SDSL (L-serine deaminase) in Bos taurus [A5PKH5]

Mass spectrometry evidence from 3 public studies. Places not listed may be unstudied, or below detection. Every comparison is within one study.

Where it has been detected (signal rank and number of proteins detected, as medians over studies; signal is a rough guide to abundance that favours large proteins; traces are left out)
kidney: no. 83 of 5200 (1 study)
cerebral cortex: no. 520 of 1200 (1 study)
arcuate nucleus: no. 1100 of 4300 (1 study)